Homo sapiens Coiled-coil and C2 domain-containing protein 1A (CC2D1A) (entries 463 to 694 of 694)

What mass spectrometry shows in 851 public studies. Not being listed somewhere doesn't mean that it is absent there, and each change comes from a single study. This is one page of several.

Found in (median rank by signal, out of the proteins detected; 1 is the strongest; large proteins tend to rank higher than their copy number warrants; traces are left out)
- Mono-Mac-6 cells: no. 3300 of 6000 (1 study)
- THP-1 cells: no. 3300 of 6000 (11 studies, middle half 2700 to 3800)
- 451Lu cells: no. 2700 of 4000 (1 study)
- lung microvascular endothelial cells: no. 2900 of 4600 (1 study)
- iPSC-derived retinal pigment epithelium: no. 3800 of 7600 (1 study)
- choroid plexus organoids: no. 3400 of 6300 (1 study)
- anterior lens capsule: no. 3200 of 5500 (1 study)
- brain organoids (Homo sapiens with Oropouche virus): no. 3100 of 5200 (1 study)
- blood platelets: no. 2800 of 4100 (1 study)
- pancreatic stellate cells: no. 2800 of 4200 (1 study)
- AC16 cells (Homo sapiens with Severe acute respiratory syndrome coronavirus 2): no. 2900 of 4400 (1 study)
- brainstem: no. 2800 of 4000 (1 study)
- rectal cancer: no. 2800 of 4000 (1 study)
- iPSC-derived neurons: no. 3800 of 7500 (4 studies, 2600 to 4400)
- limbal epithelial stem cells: no. 2800 of 4100 (1 study)
- RCC4 cells: no. 3500 of 6300 (1 study)
- pancreatic cancer cells: no. 3700 of 7000 (2 studies, 3600 to 3800)
- U2OS cells: no. 3800 of 7400 (9 studies, middle half 3400 to 3900)
- BLM cells: no. 3900 of 7700 (1 study)
- THP-1 cells (Homo sapiens with Semliki Forest virus): no. 3200 of 4900 (1 study)
- KGN cells: no. 3000 of 4600 (2 studies, 2600 to 3500)
- SU.86.86 cells: no. 4000 of 7900 (1 study)
- midbrain organoids: no. 3600 of 6300 (1 study)
- LGG275 astrocytoma cells: no. 3300 of 5300 (1 study)
- ME-1 cells: no. 3500 of 5800 (1 study)
- RPE1 cells: no. 3100 of 4600 (3 studies, 2000 to 3200)
- CD8+ CAR-T cells: no. 3700 of 6400 (1 study)
- JeKo-1 cells: no. 3400 of 5500 (1 study)
- thoracic aorta: no. 3900 of 6800 (1 study)
- vertebra: no. 3500 of 5700 (1 study)
- ERα-CALUX cells: no. 3200 of 4700 (1 study)
- vertebra bone marrow: no. 3500 of 5400 (1 study)
- stem cell-derived islets: no. 3200 of 4700 (1 study)
- MelJuSo cells: no. 3900 of 6700 (1 study)
- induced hepatocytes: no. 3600 of 5900 (1 study)
- N/TERT-1 keratinocytes: no. 4000 of 6900 (1 study)
- leukemic stem/progenitor cells: no. 4200 of 7800 (1 study)
- A2780 cells: no. 4100 of 7300 (3 studies, 2800 to 4600)
- KURAMOCHI cells: no. 3500 of 5100 (1 study)
- iPSC-derived myoblasts: no. 3700 of 5700 (1 study)
- Huh7 cells (Homo sapiens with MERS coronavirus): no. 4100 of 6900 (1 study)
- HepG2 cells: no. 4500 of 8200 (9 studies, middle half 3700 to 4700)
- pelvis: no. 3700 of 5400 (1 study)
- myocardium: no. 3900 of 6000 (1 study)
- pelvis bone marrow: no. 3700 of 5500 (1 study)
- DKFZ-BT66 cells: no. 3800 of 5700 (1 study)
- A549 cells (Homo sapiens with Human adenovirus C serotype 5): no. 3800 of 5600 (1 study)
- skin tumor: no. 4100 of 6500 (1 study)
- VCaP cells: no. 4300 of 7100 (1 study)
- DKFZ-BT40 cells: no. 3900 of 5600 (1 study)
- AsPC-1 cells: no. 4200 of 6700 (1 study)
- HUVEC-CS cells: no. 4000 of 5900 (1 study)
- neural progenitor cells: no. 3900 of 5700 (1 study)
- mobilized peripheral blood CD34+ cells: no. 4800 of 8300 (1 study)
- mammary xenograft tumor (Homo sapiens with Mus musculus): no. 4800 of 8300 (1 study)
- IMR-90 cells: no. 4700 of 7500 (1 study)
- BE(2)-C cells: no. 5000 of 7400 (1 study)

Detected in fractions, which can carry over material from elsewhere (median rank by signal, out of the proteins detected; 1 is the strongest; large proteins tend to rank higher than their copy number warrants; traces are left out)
- Caco-2 cells, extracellular vesicles: no. 30 of 1700 (1 study)
- HEK293T cells, extracellular vesicles: no. 530 of 4200 (1 study)
- HEK293T cells, SEC61b-positive ER membrane vesicles: no. 370 of 1700 (1 study)
- urine, extracellular vesicles: no. 300 of 1100 (3 studies, 200 to 310)
- fibroblasts, organelles (Homo sapiens with Murine respirovirus): no. 1000 of 6700 (1 study)
- HIPEC cells, extracellular vesicles: no. 590 of 2200 (1 study)
- fibroblasts, organelles: no. 1000 of 6700 (1 study)
- amniotic fluid, extracellular vesicles: no. 830 of 3400 (1 study)
- angular gyrus, sarkosyl-insoluble fraction: no. 1300 of 7500 (1 study)
- nasal epithelial cells, mucus: no. 960 of 4000 (1 study)
- PC-3 cells, membranes: no. 1100 of 4600 (1 study)
- LAPC-4 cells, extracellular vesicles: no. 1200 of 5600 (1 study)
- bronchial epithelial cells, mucus: no. 1000 of 4000 (1 study)
- LS1034 cells, culture medium: no. 1400 of 5700 (1 study)
- HEK293T cells, microsomes: no. 1500 of 5600 (1 study)
- K562 cells, NP-40-soluble fraction: no. 1600 of 5400 (1 study)
- fibroblasts, nucleus: no. 1900 of 6600 (1 study)

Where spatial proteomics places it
- nucleus: U2OS cells, CFBE41o- cells
- cytosol: NCI-H2009 cells, SGBS adipocytes, SGBS preadipocytes

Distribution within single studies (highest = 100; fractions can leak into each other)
- HCC1937 cells 100, MDA-MB-468 cells 80, MDA-MB-453 cells 78, HCC2157 cells 71, down to BT-549 cells 52
- foreskin fibroblasts 100, induced pluripotent stem cells 72, embryoid bodies 44
- RKO cells 100, induced pluripotent stem cells 44, HT-29 cells 43
- UT-7 cells 100, MV4-11 cells 96, OCI-AML5 cells 96, SD-1 cells 74, down to HL-60 cells 23
- SK-MEL-1 cells 100, SH-4 cells 80, G-361 cells 75, A375 cells 54, down to RPMI-7951 cells 37
- COR-L24 cells 100, TT cells 62, KYSE-270 cells 43, SU.86.86 cells 16
- RPE1 cells 100, HEK293T cells 92, HCT116 cells 76, U2OS cells 50
- PH5CH hepatocytes 100, SNU-182 cells 73, HuH-1 cells 62, HuH-6 cells 56, down to HepG2 cells 23
- A431 cells 100, MCF7 cells 90, SK-MEL-2 cells 70, Jurkat cells 56, down to BLM cells 29
- Panc 10.05 cells 100, PANC-1 cells 85, MIA PaCa-2 cells 83, SW1990 cells 68, down to AsPC-1 cells 32
- PH5CM-LTb1 cells 100, PH5CH-LTm cells 71, PH5CH cells 53, SNU-182 cells 39, down to HepG2 cells 12
- OVSAHO cells 100, SK-OV-3 cells 55, CaOV3 cells 55, NIH:OVCAR-3 cells 47, down to KURAMOCHI cells 19
- fractions of neural stem cells: nucleus 100, whole 18, cytosol 14
- MOLM-16 cells 100, K562 cells 59, NOMO-1 cells 38
- fractions of HEK293T cells: SEC61b-positive ER membrane vesicles 100, whole 38, microsomes 37

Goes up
- extracellular vesicles isolated from human amniotic fluid; term vs second trimester gestation: 3.8x (n=6)
- large extracellular vesicles isolated from blood plasma of healthy adults; 7 days storage vs immediate processing, citrate tube: quantified only in Citrate 7 d (n=3)
- human BT-549 breast cancer cells vs human MCF-10A breast epithelial cells; BT-549 triple-negative breast cancer cells vs non-tumorigenic MCF-10A cells: 1.5x (n=9)
- human Calu-3 cells; SARS-CoV-2 infection (24 h) vs mock: 1.3x (n=3)
- urea-soluble insoluble fraction of human HEK293 cells transfected with huntingtin exon 1 constructs; Httex1 72Q-GFP vs GFP alone: 2.3x (n=3)
- human iPSC-derived NGN2-induced glial-free excitatory neurons (igNeurons) differentiated from iPSCs; day 40 neurons vs undifferentiated iPSCs: 2.8x (n=3)
- macrophages differentiated from human induced pluripotent stem cells; IFNγ plus LPS vs IL-4 (48 h): quantified only in M1 IFNγ+LPS (n=3)
- human Ff-I01 iPSCs differentiated into hepatocyte-like cells in 2D culture; day 4 of differentiation vs day 0 iPSCs: 1.4x (n=2)
- human Ff-I01 iPSCs differentiated into hepatocyte-like cells in 2D culture; day 17 of differentiation vs day 0 iPSCs: 2x (n=2)
- human Ff-I01 iPSCs differentiated into hepatocyte-like cells in 2D culture; day 21 of differentiation vs day 0 iPSCs: 2.3x (n=3)
- human jejunal enteroids derived from adult stem cells; basal-out suspension culture vs Matrigel culture, both in differentiation medium for 6 days: 2x (n=4)
- immortalized human KM155C25 skeletal muscle satellite cells; differentiation day 3 (72 h) vs proliferating myoblasts (day -1): 1.4x (n=3)
- immortalized human KM155C25 skeletal muscle satellite cells; differentiation day 4 (96 h) vs proliferating myoblasts (day -1): 1.5x (n=3)
- human LUHMES cells differentiated towards neurons in culture; day 15 of differentiation vs day 0, wild type: 2.5x (n=3)
- human MDA-MB-231 breast cancer cells vs human MCF-10A breast epithelial cells; MDA-MB-231 triple-negative breast cancer cells vs non-tumorigenic MCF-10A cells: 1.6x (n=9)
- hSYN1::dTomato-positive cells FACS-sorted from telencephalic organoids grown from human H9 dual reporter stem cells; day 120 vs day 40 in hSYN1::dTomato+ neurons: 1.4x (n=3)
- human ReNcell neural stem cells differentiated into neurons; day 18 vs day 0 of neuronal induction, 2D culture: 1.4x (n=2)
- human SH-SY5Y neuroblastoma cells; retinoic acid in 10% FBS for 6 days vs undifferentiated: 2.2x (n=3)
- human SH-SY5Y neuroblastoma cells; retinoic acid then retinoic acid plus TPA in 10% FBS for 6 days vs undifferentiated: 1.6x (n=3)
- formalin-fixed paraffin-embedded soft tissue sarcoma tumours from patients; leiomyosarcoma vs undifferentiated pleomorphic sarcoma: 1.6x (n=10)
- human U-2 OS osteosarcoma cells; IFN-γ (24 h) vs untreated control at 24 h: 12x (n=3)

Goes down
- human A375 melanoma cells; CR-1-31-B (10 nM, 36 h) vs DMSO: 2x (n=4)
- BRAF-inhibitor-resistant human A375R melanoma cells selected with PLX4032; CR-1-31-B (10 nM, 36 h) vs DMSO: 1.9x (n=4)
- brain organoids derived from human induced pluripotent stem cells; prototypic OROV BeAn infection vs mock: 1.6x (n=3)
- brain organoids derived from human induced pluripotent stem cells; novel reassortant OROV infection vs mock: 1.5x (n=3)
- human C3A hepatocellular carcinoma cells; 3D culture vs 2D culture: 2.5x (n=3)
- human pluripotent stem cell-derived cardiac organoids (DM-matured) with corrected DSP gene; INCB054329 vs vehicle in DSP-corrected organoids: 1.8x (n=4)
- human cerebral organoids derived from stem cells; day 25 vs day 0 of differentiation: 1.5x (n=4)
- colorectal carcinoma tissue vs colorectal adenoma tissue; colorectal cancer vs adenoma: 1.6x (n=30)
- colorectal adenocarcinoma tissue of colorectal cancer patients vs colonic mucosa of colorectal cancer patients; colorectal adenocarcinoma vs matched benign colonic mucosa: 1.5x (n=15)
- adipocytes differentiated in culture from stromal vascular fraction cells of human subcutaneous adipose tissue; rosiglitazone vs solvent control: 1.8x (n=7)
- embryoid bodies differentiated from human hi12 iPSCs vs human hi12 induced pluripotent stem cells; embryoid bodies vs iPSCs: 1.7x (n=3)
- embryoid bodies differentiated from human H9 embryonic stem cells vs human H9 embryonic stem cells; embryoid body differentiation vs undifferentiated stem cells: 1.3x (n=3)
- human HAP1 cells; IFNα2a vs untreated, in USP18 knockout: quantified only in KO (n=3)
- human HCT-116 colon cancer cells; CB039 (24 h) vs DMSO: 1.5x (n=4)
- human HCT116 cells; indisulam (24 h) vs DMSO: 1.5x (n=6)
- human Flp-In T-REx HEK293 cells inducibly expressing V5-FLAG-tagged GCase or empty vector; E326K GCase overexpression vs empty vector: 1.4x (n=2)
- human Flp-In T-REx HEK293 cells inducibly expressing V5-FLAG-tagged GCase or empty vector; L444P GCase overexpression vs empty vector: 1.3x (n=2)
- human HEK293T cells; cysteine-free medium vs complete medium (24 h): 2x (n=4)
- H9 human embryonic stem cells differentiating into induced neurons by NGN2 induction; day 1 vs day 0 of neuronal differentiation: 1.4x (n=2)
- H9 human embryonic stem cells differentiating into induced neurons by NGN2 induction; day 2 vs day 0 of neuronal differentiation: 1.4x (n=2)
- H9 human embryonic stem cells differentiating into induced neurons by NGN2 induction; day 4 vs day 0 of neuronal differentiation: 2.1x (n=2)
- H9 human embryonic stem cells differentiating into induced neurons by NGN2 induction; day 6 vs day 0 of neuronal differentiation: 2.5x (n=2); this study has 3 more such comparisons
- human iPSC-derived cortical neurons; HTT antisense oligonucleotide vs non-targeting control antisense oligonucleotide: 2.3x (n=5)
- human KOLF2.1J iPSCs differentiated into neurons in culture; day 3 of neuronal differentiation vs undifferentiated iPSCs: 2.3x (n=5)
- human KOLF2.1J iPSCs differentiated into neurons in culture; day 7 of neuronal differentiation vs undifferentiated iPSCs: 2.5x (n=5)
- human KOLF2.1J iPSCs differentiated into neurons in culture; day 10 of neuronal differentiation vs undifferentiated iPSCs: 1.8x (n=5)
- human KOLF2.1J iPSCs differentiated into neurons in culture; day 14 of neuronal differentiation vs undifferentiated iPSCs: 1.6x (n=5)
- human MCF7 breast cancer cells; STARD7 shRNA knockdown vs control shRNA: 1.5x (n=3)
- human MDA-MB-231 breast cancer cells; FT709 (10 µM, 24 h) vs DMSO: 1.5x (n=4)
- human MiaPaCa-2 pancreatic cancer cells; FT709 (10 µM, 24 h) vs DMSO: 1.5x (n=6)
- human pluripotent stem cells differentiating into cerebral organoids; 4 days vs 0 min of differentiation: 1.3x (n=4)
- human pluripotent stem cells differentiating into cerebral organoids; 8 days vs 0 min of differentiation: 1.4x (n=4)
- human WI-38 fibroblast cells; aging vs control: 1.3x

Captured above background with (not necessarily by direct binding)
- streptavidin pull-downs from human cells expressing miniTurbo-OPTN-GFP; biotin labeling vs no biotin, both after bafilomycin A1 pretreatment: 34x (n=4)
- streptavidin pull-downs from human cultured cells expressing BirA*-Flag fusions; PHB2-BirA*-Flag pull-down vs BirA*-Flag alone: 3x (n=3)
- BioID streptavidin pull-downs of BirA*-GR from human Flp-In T-REx 293 cells vs streptavidin pull-downs of BirA* control from human Flp-In T-REx 293 cells; BirA*-GR pull-down vs BirA* alone, both vehicle-treated: 61x (n=2)
- lncRNA RAP-MS pull-downs from human foreskin fibroblasts lytically infected with HCMV Toledo; RNA1.2 sense probe vs antisense probe: quantified only in RNA1.2 sense (n=2)
- lncRNA RAP-MS pull-downs from human foreskin fibroblasts lytically infected with HCMV Toledo; RNA4.9 sense probe vs antisense probe: quantified only in RNA4.9 sense (n=2)
- His-PARP10 pull-downs from human HCT116 cell lysate; PARP10 pull-down vs control pull-down: 2.4x (n=4)
- BirA*-FLAG bait BioID streptavidin pull-downs from human Flp-In T-REx 293 cells; Kir2.1 wild-type BioID vs transmembrane control BioID: 3.4x (n=3)
- streptavidin pull-downs of biotinylated proteins from human HEK293 Flp-In T-REx cells carrying BirA*-FLAG-HDLBP; BirA*-FLAG-HDLBP induced (doxycycline) vs uninduced, both with biotin: quantified only in HDLBP BioID (n=2)
- streptavidin pull-downs of biotinylated proteins from human Flp-In T-REx HEK293 cells; TurboID-SCAPER pull-down vs untagged cells, both with combretastatin A4: 3.9x (n=2)
- GFP-Trap pull-downs from human HEK293 cells overexpressing EGFP-tagged constructs; EGFP-MAST1 truncation mast116 pull-down vs EGFP alone: 9.7x (n=3)
- streptavidin pull-downs of biotinylated proteins from human HEK293 DPP9 knockout Flp-In T-REx cells; HA-miniTurboID-DPP9 S730A pull-down vs cells without bait, both with thapsigargin: 7.3x (n=2)
- anti-Flag pull-downs from human HEK293 cells stably expressing Flag vector or Flag-GNL3; Flag-GNL3 pull-down vs Flag vector control pull-down: quantified only in Flag-GNL3 (n=3)
- streptavidin pull-downs of biotinylated proteins from human Flp-In T-REx 293 cells expressing TurboID fusions; TurboID-TMEM192 vs cytosolic TurboID-NES, both after starvation and replenishment: 4.9x (n=3)
- pull-downs from the nuclear fraction of DSP-crosslinked human HEK293-F cells; anti-CCT3 IP vs mock IgG IP, nuclear fraction: quantified only in nucleus CCT3 (n=4)
- streptavidin pull-downs of biotinylated proteins from human HEK293T cells; N-terminal BirA-PAX3-FOXO1 proximity labelling vs BirA alone: 3.3x (n=4)
- human 293T cells expressing APEX2 alone or APEX2-tagged ER exit site components; APEX2-SEC13 vs APEX2 alone, in TECPR2 mutant cells: quantified only in MUT SEC13 (n=4)
- human 293T cells expressing APEX2 alone or APEX2-tagged ER exit site components; APEX2-SEC16A vs APEX2 alone, in TECPR2 mutant cells: quantified only in MUT SEC16A (n=4)
- human 293T cells expressing APEX2 alone or APEX2-tagged ER exit site components; APEX2-SEC23B vs APEX2 alone, in TECPR2 mutant cells: quantified only in MUT SEC23B (n=4)
- human 293T cells expressing APEX2 alone or APEX2-tagged ER exit site components; APEX2-SEC24A vs APEX2 alone, in TECPR2 mutant cells: quantified only in MUT SEC24A (n=4); this study has 3 more such comparisons
- streptavidin pull-downs from human HEK293T cells; miniTurbo-CSNK1G1 (30 min biotin) vs miniTurbo-V5 alone (60 min biotin): quantified only in CK1γ1 bait (n=3)
- streptavidin pull-downs from human HEK293T cells; miniTurbo-CSNK1G3 (30 min biotin) vs miniTurbo-V5 alone (60 min biotin): quantified only in CK1γ3 bait (n=3)
- Virotrap particle anti-FLAG pull-downs from human HEK293T cells; PXN full-length pull-down vs eDHFR control: 3.3x (n=3)
- Virotrap particle anti-FLAG pull-downs from human HEK293T cells; PXN N-terminal proteoform pull-down vs eDHFR control: 3.3x (n=3)
- streptavidin pull-downs of biotinylated proteins from human HEK-293T cells transduced with lentiviral constructs; TurboID::SQSTM1 pull-down vs TurboID alone: 20x (n=4)
- anti-FLAG pull-downs from human HEK293T cells expressing dCas9 and a CXCR4-targeting gRNA; MCP-MLLx3-HSF1 pull-down vs unfused MCP pull-down: quantified only in MLLx3-HSF1 (n=4)
- anti-FLAG pull-downs from human HEK293T cells expressing dCas9 and a CXCR4-targeting gRNA; MCP-BEL1-VP16x2 pull-down vs unfused MCP pull-down: quantified only in BEL1-VP16x2 (n=4)
- anti-FLAG pull-downs from human HEK293T cells expressing dCas9 and a CXCR4-targeting gRNA; MCP-VP16x2-BEL1 pull-down vs unfused MCP pull-down: quantified only in VP16x2-BEL1 (n=4)
- anti-FLAG pull-downs from human HEK293T cells expressing dCas9 and a CXCR4-targeting gRNA; MCP-VIRF2-ICP4-11-MLLx3 pull-down vs unfused MCP pull-down: quantified only in VIRF2-ICP4-MLLx3 (n=4)
- anti-p53 (DO1) RIME pull-downs from nuclei of human HepG2 cells; p53 pull-down vs IgG control, in starvation medium: quantified only in p53 starvation (n=3)
- anti-HA pull-downs from human HepG2-NTCP cells transfected with empty vector or HA-tagged hepatitis B virus core protein; HBc-HA pull-down vs empty vector control pull-down: quantified only in HBc-HA (n=3)
- streptavidin pull-downs of biotinylated proteins from human Jurkat T cells; Kv1.3-TurboID fusion pull-down vs non-TurboID control pull-down: 6.9x (n=3)
- streptavidin BioID pull-downs from human LX-2 hepatic stellate cells; BirA-YAP pull-down vs BirA empty: 3.4x (n=3)
- streptavidin BioID pull-downs from human LX-2 hepatic stellate cells; BirA-TAZ pull-down vs BirA empty: 5x (n=3)
- streptavidin pull-downs of biotinylated proteins from human RKO cells expressing TurboID-TRIM52 vs streptavidin pull-downs of biotinylated proteins from human RKO cells expressing TurboID-EGFP; TurboID-TRIM52 pull-down vs TurboID-EGFP pull-down, both untreated: 28x (n=3)
- streptavidin pull-downs of biotinylated proteins from human RKO cells expressing TurboID-TRIM52 vs streptavidin pull-downs of biotinylated proteins from human RKO cells expressing TurboID-EGFP; TurboID-TRIM52 pull-down vs TurboID-EGFP pull-down, both with epoxomicin: 7.6x (n=3)

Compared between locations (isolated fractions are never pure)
- Homo sapiens CD4+ T cells; nucleus vs cytosol, resting cells: 2.1x lower (n=3)
- Homo sapiens CD4+ T cells; membrane/organelle fraction vs cytosol, resting cells: 1.5x lower (n=3)
- Homo sapiens; fibroblasts vs iPSCs: 1.4x higher (n=3)
- Homo sapiens foreskin fibroblasts; nuclear vs cytoplasmic fraction, mock-infected: 3x higher (n=3)
- Homo sapiens HEK293F cells; nuclear fraction vs cytoplasmic fraction: 1.7x lower (n=4)
- Homo sapiens; HepG2 cells vs PH5CH hepatocytes: 4.5x lower (n=3)
- Homo sapiens; HLE cells vs PH5CH hepatocytes: 2.1x lower (n=3)
- Homo sapiens; KURAMOCHI vs OVSAHO cells: 5.2x lower (n=6)
- Homo sapiens; KURAMOCHI vs NIHOVCAR3 cells: 2.4x lower (n=6)
- Homo sapiens; KURAMOCHI vs CAOV3 cells: 2.9x lower (n=6)
- laser-microdissected formalin-fixed paraffin-embedded lung sections from people with idiopathic pulmonary fibrosis; blood vessels vs alveoli: 5.4x higher (n=3)
- extracellular vesicles from human MDA-MB-231 breast cancer cells; MoVes vs small EVs: 2x lower (n=3)
- human neural stem cells; nucleus vs whole cell input: 5.1x higher (n=4)
- human neural stem cells; nucleus vs cytosol: 6.3x higher (n=4)
- Homo sapiens; RKO cells vs iPSCs: 2.3x higher (n=3)

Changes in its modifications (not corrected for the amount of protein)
- S118 phosphorylation (Q6P1N0): differentiated human SGBS adipocytes at day 12 vs human SGBS preadipocytes; differentiated adipocytes (solvent) vs preadipocytes: quantified only in preadipocytes (n=4)
- S208 phosphorylation (Q6P1N0): human BL-2 Burkitt lymphoma cells; 30 min anti-IgM stimulation vs unstimulated, both with DMSO solvent: 2.3x lower (n=2)
- S208 phosphorylation (Q6P1N0): human DLD-1 cells; 10% serum (10 min) vs untreated: 2.2x lower (n=4)
- S208 phosphorylation (Q6P1N0): human ML-1 cells; 10% serum (10 min) vs untreated: 1.7x higher (n=4)
- S208 phosphorylation (Q6P1N0): human SW-480 colorectal adenocarcinoma cells; LB-100 (4 µM, 12 h) vs untreated: 2.9x higher (n=4)
- S208 phosphorylation (Q6P1N0): human U251 glioblastoma cells; 10 µM ALGERNON (72 h) vs untreated: 1.6x higher (n=4)
- S238 phosphorylation (Q6P1N0): human BL-2 Burkitt lymphoma cells; 30 min anti-IgM stimulation vs unstimulated, both with DMSO solvent: 1.4x higher (n=2)
- S239 phosphorylation (Q6P1N0): human 5637 bladder cancer cells; hypoxia and glucose deprivation vs normoxia and glucose-replete: quantified only in 5637 normoxia (n=3)
- S239 phosphorylation (Q6P1N0): human BL-2 Burkitt lymphoma cells; 30 min anti-IgM stimulation vs unstimulated, both with DMSO solvent: 1.5x higher (n=2)
- S239 phosphorylation (Q6P1N0): human DLD-1 cells; 10% serum (10 min) vs untreated: 2.1x higher (n=4)
- S239 phosphorylation (Q6P1N0): human HCT116 cells; Salmonella infection (2 h) vs uninfected: 1.7x lower (n=3)
- S239 phosphorylation (Q6P1N0): human pluripotent stem cells differentiating into cerebral organoids; 4 days vs 0 min of differentiation: 1.7x lower (n=4)
- S239 phosphorylation (Q6P1N0): human pluripotent stem cells differentiating into cerebral organoids; 8 days vs 0 min of differentiation: 1.6x lower (n=4)
- S253 phosphorylation (Q6P1N0): human BT-474 cells; 10% serum (10 min) vs untreated: 3.9x higher (n=4)
- S253 phosphorylation (Q6P1N0): human cardiac myocytes (HCM) in culture; 10% serum (10 min) vs untreated: 3.4x higher (n=4)
- S253 phosphorylation (Q6P1N0): human DLD-1 cells; 10% serum (10 min) vs untreated: 3.4x higher (n=4)
- S253 phosphorylation (Q6P1N0): human ML-1 cells; 10% serum (10 min) vs untreated: 3x higher (n=4)
- S292 phosphorylation (Q6P1N0): human BT-474 cells; 10% serum (10 min) vs untreated: 6x lower (n=4)
- S292 phosphorylation (Q6P1N0): human cardiac myocytes (HCM) in culture; 10% serum (10 min) vs untreated: 2.5x lower (n=4)
- S292 phosphorylation (Q6P1N0): human DLD-1 cells; 10% serum (10 min) vs untreated: 5.1x lower (n=4)
- S292 phosphorylation (Q6P1N0): human MIA PaCa-2 cells; 10% serum (10 min) vs untreated: 4.6x lower (n=4)
- S292 phosphorylation (Q6P1N0): human ML-1 cells; 10% serum (10 min) vs untreated: 3.2x lower (n=4)
- S455 phosphorylation (Q6P1N0): human foreskin fibroblast HFF-1 cells; monkeypox virus infection (24 h) vs mock: quantified only in MPXV 24 h (n=5)
- S455 phosphorylation (Q6P1N0): human retinal pigment epithelial cells; okadaic acid vs untreated: 1.3x lower (n=3)
- S455 phosphorylation (Q6P1N0): differentiated human SGBS adipocytes at day 12 vs human SGBS preadipocytes; differentiated adipocytes (solvent) vs preadipocytes: 3.3x lower (n=4)
- S455 phosphorylation (Q6P1N0): human pluripotent stem cells differentiating into cerebral organoids; 4 days vs 0 min of differentiation: 1.6x lower (n=4)
- S455 phosphorylation (Q6P1N0): human pluripotent stem cells differentiating into cerebral organoids; 8 days vs 0 min of differentiation: 1.9x lower (n=4)
- T120 phosphorylation (Q6P1N0): human HCT116 cells; Salmonella infection (30 min) vs uninfected: 1.8x lower (n=3)
- T120 phosphorylation (Q6P1N0): differentiated human SGBS adipocytes at day 12; 2 µM rosiglitazone vs solvent control: quantified only in solvent (n=4)
- T120 phosphorylation (Q6P1N0): human SW-480 colorectal adenocarcinoma cells; LB-100 (4 µM, 12 h) vs untreated: 1.6x higher (n=4)
- T204 phosphorylation (Q6P1N0): human U251 glioblastoma cells; 10 µM ALGERNON (72 h) vs untreated: 1.7x higher (n=4)
- T334 phosphorylation (Q6P1N0): human SU-DHL-4 cells; additional 10% serum (10 min) vs untreated: 66x lower (n=4)
- T460 phosphorylation (Q6P1N0): human pluripotent stem cells differentiating into cerebral organoids; 4 days vs 0 min of differentiation: 1.4x lower (n=4)
- T460 phosphorylation (Q6P1N0): human pluripotent stem cells differentiating into cerebral organoids; 8 days vs 0 min of differentiation: 1.6x lower (n=4)
- T92 phosphorylation (Q6P1N0): differentiated human SGBS adipocytes at day 12; 2 µM rosiglitazone vs solvent control: 1.9x higher (n=4)
- T92 phosphorylation (Q6P1N0): differentiated human SGBS adipocytes at day 12 vs human SGBS preadipocytes; differentiated adipocytes (solvent) vs preadipocytes: 2.2x lower (n=4)
- Y207 phosphorylation (Q6P1N0): human BT-474 cells; 10% serum (10 min) vs untreated: 2.9x higher (n=4)